## Rho guanine nucleotide exchange factor 7 (Arhgef7), Rattus norvegicus

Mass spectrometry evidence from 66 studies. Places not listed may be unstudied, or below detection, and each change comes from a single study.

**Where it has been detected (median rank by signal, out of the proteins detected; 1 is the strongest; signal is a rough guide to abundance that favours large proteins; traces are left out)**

NR8383 cells; rank 890 of 6000 (1 study)
frontal cortex; rank 930 of 5800 (2 studies, 710 to 1200)
neurointermediate lobe of pituitary; rank 1100 of 7400 (2 studies, 950 to 1200)
cortical neurons; rank 790 of 3300 (2 studies, 680 to 890)
cerebellum molecular layer; rank 1100 of 5100 (1 study)
hippocampus; rank 1100 of 4600 (8 studies, middle half 1000 to 1300)
R28 cells; rank 1100 of 4200 (1 study)
INS-1E cells; rank 1300 of 6300 (2 studies, 1000 to 1700)
visual cortex; rank 730 of 1900 (1 study)
primitive heart tube; rank 1400 of 7100 (1 study)
heart; rank 1300 of 5500 (4 studies, 1000 to 1600)
lateral septum; rank 1100 of 3800 (1 study)
Sertoli cells; rank 1200 of 4400 (1 study)
lung; rank 1300 of 5100 (3 studies, 920 to 2400)
medial prefrontal cortex; rank 1300 of 4500 (1 study)
cerebellar white matter; rank 1500 of 4900 (1 study)
INS-1 cells; rank 1500 of 5000 (1 study)
atrial cardiomyocytes; rank 1400 of 4400 (1 study)
INS-1 832/13 cells; rank 1200 of 3200 (1 study)
spermatids; rank 1500 of 4200 (1 study)
neocortex; rank 1300 of 3300 (1 study)
spleen; rank 1200 of 2600 (1 study)
heart primordium; rank 2100 of 7200 (1 study)
cardiac fibroblasts; rank 1300 of 2800 (1 study)
bone marrow mesenchymal stromal cells; rank 2100 of 7300 (1 study)
medial amygdala; rank 1700 of 4500 (1 study)
nucleus accumbens; rank 2000 of 5900 (2 studies, 1300 to 2600)
spermatocytes; rank 1700 of 4300 (1 study)
heart left ventricle; rank 1600 of 3600 (2 studies, 1300 to 1900)
PC12 cells; rank 1500 of 2900 (2 studies, 1100 to 1800)
left ventricle; rank 2000 of 5400 (1 study)
spinal cord; rank 2200 of 6200 (3 studies, 870 to 2300)
brain; rank 1600 of 3100 (6 studies, 1000 to 2300)
heart ventricle; rank 1300 of 2100 (1 study)
left atrium; rank 2200 of 5600 (1 study)
right ventricle; rank 2200 of 5300 (1 study)
right atrium; rank 2300 of 5700 (1 study)
oligodendrocyte precursor cells; rank 1800 of 3400 (1 study)
testis; rank 1800 of 2900 (3 studies, 1100 to 3400)
cardiomyocytes; rank 2200 of 4000 (3 studies, 1400 to 2300)
trigeminal ganglion; rank 2400 of 4800 (1 study)
astrocytes; rank 2100 of 3700 (1 study)
glomerulus; rank 2900 of 6200 (1 study)
cultured neuronal cells; rank 3100 of 6300 (1 study)
kidney; rank 3300 of 7300 (3 studies, 1500 to 3600)
RCS cells; rank 2300 of 3400 (1 study)
submandibular gland; rank 2900 of 4700 (1 study)
kidney tubules; rank 3900 of 5900 (1 study)

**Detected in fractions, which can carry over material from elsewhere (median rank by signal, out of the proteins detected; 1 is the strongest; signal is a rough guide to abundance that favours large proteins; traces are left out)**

frontal cortex, synaptosomes; rank 690 of 6700 (1 study)
INS-1E cells, cytoplasm; rank 920 of 6800 (1 study)
hippocampus, synaptoneurosomes; rank 770 of 3800 (1 study)
INS-1E cells, nucleus; rank 1400 of 9300 (1 study)

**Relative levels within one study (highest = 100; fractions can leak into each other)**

brain 100, lung 88, testis 72, spleen 49, down to liver 16
fractions of INS-1E cells: cytoplasm 100, nucleus 62, whole 38, membranes 15

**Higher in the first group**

7-day myotubes vs undifferentiated myoblasts — membrane-enriched fraction of rat L6 myoblast cell line differentiated into myotubes — 1.3-fold (n=3)

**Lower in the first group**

angiotumoroid (tumor cells plus microvascular fragments) vs tumor cell spheroid — angiotumoroids of primary rat breast tumor cells co-cultured with adipose-derived microvascular fragments in low-attachment culture vs spheroids of primary rat breast tumor cells grown in low-attachment culture — 1.5-fold (n=4)
Torin1 vs untreated, Fam134a/b/c triple knockout — rat RCS chondrosarcoma cells — 1.6-fold (n=4)

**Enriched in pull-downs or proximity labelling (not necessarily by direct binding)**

AKAP2 immunoprecipitation vs control IgG — anti-AKAP2 immunoprecipitations from primary rat cardiac fibroblasts — quantified only in AKAP2 IP (n=3)
PAK1 immunoprecipitation vs control IgG immunoprecipitation — anti-PAK1 or control IgG immunoprecipitates from primary rat oligodendrocyte cultures — quantified only in PAK1 IP (n=5)

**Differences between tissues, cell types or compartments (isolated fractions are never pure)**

synaptic vesicle fraction vs synaptosome fraction — Rattus norvegicus brain — 2.6-fold lower (n=3)
cytoplasm vs total lysate — Rattus norvegicus INS-1E cells — 2-fold higher (n=3)
membrane fraction vs total lysate — Rattus norvegicus INS-1E cells — 3.2-fold lower (n=3)
nucleus vs total lysate — Rattus norvegicus INS-1E cells — 1.6-fold higher (n=3)
kidney vs lung — Rattus norvegicus — 2.3-fold lower (n=8, technical repeats)
liver vs brain — Rattus norvegicus — 6.7-fold lower (n=8, technical repeats)
lung vs kidney — Rattus norvegicus — 1.8-fold higher (n=4)

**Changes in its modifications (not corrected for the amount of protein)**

S516 phosphorylation (O55043): thapsigargin vs untreated — differentiated rat L6 myotubes — 4.3-fold higher (n=4)
S516 phosphorylation (O55043): hyperosmotic stress vs untreated — differentiated rat L6 myotubes — 4.8-fold higher (n=3)
S560 phosphorylation (O55043): DNP vs untreated — differentiated rat L6 myotubes — 2.8-fold higher (n=4)
S560 phosphorylation (O55043): thapsigargin vs untreated — differentiated rat L6 myotubes — 3.4-fold higher (n=4)
S579 phosphorylation (O55043): hyperosmotic stress vs untreated — differentiated rat L6 myotubes — 2.9-fold higher (n=3)
S7 phosphorylation (O55043): aripiprazole vs untreated — differentiated rat L6 myotubes — 6.2-fold higher (n=4)